# Effect of SARS-CoV-2 Orf9b expression on the proteome of wild-type human HEK293 cells on galactose

Wild-type HEK293 cells grown on galactose, which forces reliance on mitochondrial respiration, were made to express HA-tagged SARS-CoV-2 Orf9b and compared with mock-transfected cells. Orf9b binds the substrate-binding pocket of TOM70, the outer-membrane receptor that helps import hydrophobic mitochondrial membrane proteins such as carriers of the SLC25 family.

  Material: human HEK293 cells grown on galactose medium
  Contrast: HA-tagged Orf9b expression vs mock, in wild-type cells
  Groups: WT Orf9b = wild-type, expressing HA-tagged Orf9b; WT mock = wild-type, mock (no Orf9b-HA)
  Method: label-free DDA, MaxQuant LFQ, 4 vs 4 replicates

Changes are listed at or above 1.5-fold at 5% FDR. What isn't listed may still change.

Of 3835 proteins compared, 18 were higher and 54 lower in “WT Orf9b” than in “WT mock”.

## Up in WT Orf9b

| gene name | description | fold change | replicates agreeing | q |
| --- | --- | --- | --- | --- |
| ALDH1L2 | Mitochondrial 10-formyltetrahydrofolate dehydrogenase | 2.2x | 4/4 | 0.005 |
| NSMCE4A | Non-structural maintenance of chromosomes element 4 homolog A | 1.9x | 4/4 | 0.005 |
| SMC5 | Structural maintenance of chromosomes protein 5 | 1.7x | 4/4 | 0.02 |

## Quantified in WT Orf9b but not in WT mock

| symbol | description | replicates detected |
| --- | --- | --- |
| orf9b-HA |  | 4/4 |
| METTL16 | RNA N(6)-adenosine-methyltransferase METTL16 | 4/4 |
| STOM | Stomatin | 4/4 |
| PPP2R5C | Serine/threonine-protein phosphatase 2A 56 kDa regulatory subunit gamma isoform | 4/4 |
| TASOR2 | Protein TASOR 2 | 4/4 |
| PTP4A1 | Protein tyrosine phosphatase type IVA 1 | 4/4 |
| AGPAT5 | 1-acyl-sn-glycerol-3-phosphate acyltransferase epsilon | 4/4 |
| CIAO2B | Cytosolic iron-sulfur assembly component 2B | 4/4 |
| VEZT | Vezatin | 4/4 |
| NMD3 | 60S ribosomal export protein NMD3 | 4/4 |
| RCE1 | CAAX prenyl protease 2 | 4/4 |
| RPTOR | Regulatory-associated protein of mTOR | 4/4 |
| NIBAN1 | Protein Niban 1 | 4/4 |
| SLC35F2 | Solute carrier family 35 member F2 | 4/4 |
| SCIN | Scinderin | 4/4 |

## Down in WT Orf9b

| gene | description | fold change | replicates agreeing | q |
| --- | --- | --- | --- | --- |
| PTBP2 | Polypyrimidine tract-binding protein 2 | 2.9x | 4/4 | 0.009 |
| MTCH1 | Mitochondrial carrier homolog 1 | 2.5x | 4/4 | 0.01 |
| MTCH2 | Mitochondrial carrier homolog 2 | 1.9x | 4/4 | 0.005 |
| HSDL1 | Inactive hydroxysteroid dehydrogenase-like protein 1 | 1.8x | 4/4 | 0.02 |
| SFXN1 | Sideroflexin-1 | 1.8x | 4/4 | 0.005 |
| GSTP1 | Glutathione S-transferase P | 1.8x | 4/4 | 0.005 |
| SFXN4 | Sideroflexin-4 | 1.7x | 4/4 | 0.009 |
| TMEM70 | Transmembrane protein 70, mitochondrial | 1.6x | 4/4 | 0.009 |
| SLC25A4 | ADP/ATP translocase 1 | 1.5x | 4/4 | 0.02 |

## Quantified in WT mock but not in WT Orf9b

| symbol | protein | replicates detected |
| --- | --- | --- |
| UQCC6 | Ubiquinol-cytochrome c reductase complex assembly factor 6 | 4/4 |
| CMC4 | Cx9C motif-containing protein 4 | 4/4 |
| POLR3G | DNA-directed RNA polymerase III subunit RPC7 | 4/4 |
| COMTD1 | Catechol O-methyltransferase domain-containing protein 1 | 4/4 |
| ARL8A | ADP-ribosylation factor-like protein 8A | 4/4 |
| RIMOC1 | RAB7A-interacting MON1-CCZ1 complex subunit 1 | 4/4 |
| ATAD5 | ATPase family AAA domain-containing protein 5 | 4/4 |
| HSPB1 | Heat shock protein beta-1 | 4/4 |
| VTI1A | Vesicle transport through interaction with t-SNAREs homolog 1A | 4/4 |
| COA1 | Cytochrome c oxidase assembly factor 1 homolog | 4/4 |
| PAWR | PRKC apoptosis WT1 regulator protein | 4/4 |
| SLC25A21 | Mitochondrial 2-oxodicarboxylate carrier | 4/4 |
| SPRYD7 | SPRY domain-containing protein 7 | 4/4 |
| MYLK | Myosin light chain kinase, smooth muscle | 4/4 |
| PLPBP | Pyridoxal phosphate homeostasis protein | 4/4 |
| TAF10 | Transcription initiation factor TFIID subunit 10 | 4/4 |
| CNOT10 | CCR4-NOT transcription complex subunit 10 | 4/4 |
| ORMDL1/ORMDL2 | ORM1-like protein 1 | 4/4 |
| GPALPP1 | GPALPP motifs-containing protein 1 | 4/4 |
| SLC4A1AP | Kanadaptin | 4/4 |
| RUSF1 | RUS family member 1 | 4/4 |
| RAVER2 | Ribonucleoprotein PTB-binding 2 | 4/4 |
| RBM5 | RNA-binding protein 5 | 4/4 |
| PRKCI | Protein kinase C iota type | 4/4 |
| ZCCHC10 | Zinc finger CCHC domain-containing protein 10 | 4/4 |
| SNAP29 | Synaptosomal-associated protein 29 | 4/4 |
| SIL1 | Nucleotide exchange factor SIL1 | 4/4 |
| TXNDC9 | Thioredoxin domain-containing protein 9 | 4/4 |
| SUDS3 | Sin3 histone deacetylase corepressor complex component SDS3 | 4/4 |
| GJA1 | Gap junction alpha-1 protein | 4/4 |
| PCLAF | PCNA-associated factor | 4/4 |
| MCUB | Calcium uniporter regulatory subunit MCUb, mitochondrial | 4/4 |
| GEMIN8 | Gem-associated protein 8 | 4/4 |
| TMEM223 | Transmembrane protein 223 | 4/4 |
| RBBP9 | Serine hydrolase RBBP9 | 4/4 |
| RIOK2 | Serine/threonine-protein kinase RIO2 | 4/4 |
| COL4A2 | Collagen alpha-2(IV) chain | 4/4 |
| SAAL1 | Protein SAAL1 | 4/4 |
| AIF1L | Allograft inflammatory factor 1-like | 4/4 |
| SEC11C | Signal peptidase complex catalytic subunit SEC11C | 4/4 |
| TMPPE | Transmembrane protein with metallophosphoesterase domain | 4/4 |
| CNTN1 | Contactin-1 | 4/4 |
| METTL15 | 12S rRNA N(4)-cytidine methyltransferase METTL15 | 4/4 |
| EOGT | EGF domain-specific O-linked N-acetylglucosamine transferase | 4/4 |
| ADNP2 | Activity-dependent neuroprotector homeobox protein 2 | 4/4 |

Among the decreases are several mitochondrial membrane proteins: MTCH1, MTCH2, sideroflexins SFXN1 and SFXN4, TMEM70 and the ADP/ATP translocase SLC25A4. This fits reduced TOM70-dependent import when Orf9b occupies the receptor. Most changes are modest, and proteins reported only on one side were near the detection limit.